**cul-3 Cullin-3 in Caenorhabditis elegans**

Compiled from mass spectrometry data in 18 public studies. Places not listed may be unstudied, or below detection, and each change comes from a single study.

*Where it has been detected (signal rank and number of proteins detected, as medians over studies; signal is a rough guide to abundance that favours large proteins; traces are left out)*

* young adult; #1100 of 5200 (2 studies, 700 to 1400)
* embryo; #770 of 1900 (1 study)
* whole animal; #1500 of 5000 (3 studies, 1300 to 2300)
* whole organism; #1700 of 4500 (3 studies, 1600 to 1800)
* gonad; #1600 of 2500 (1 study)
* larva; #1800 of 3300 (1 study)
* whole body; #2500 of 5200 (5 studies, 2200 to 4000)
* dauer larva; #2100 of 3100 (1 study)
* L4 larva; #3000 of 6000 (1 study)

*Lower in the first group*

* whole L1 larvae of Caenorhabditis elegans (wild type N2) | UV-B (60 mJ/cm2, 6 h) vs mock treatment | 1.5× (n=5)
* whole L1 larvae of Caenorhabditis elegans lin-52(n771) mutants | UV-B (60 mJ/cm2, 6 h) vs mock treatment | 1.6× (n=5)

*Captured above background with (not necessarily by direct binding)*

* streptavidin pull-downs from Caenorhabditis elegans worms | UFD-3 TurboID pull-down vs no TurboID control | 5.6× (n=3)
* streptavidin pull-downs from young adult Caenorhabditis elegans with transgenes expressed in body wall muscle | UNC-45-miniTurbo proximity labelling vs UNC-45-FLAG negative control | quantified only in UNC-45 miniTurbo (n=5)

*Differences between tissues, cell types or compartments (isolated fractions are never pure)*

* Caenorhabditis elegans | gonad vs intestine, tissue pooled from five worms | 12× higher (n=4)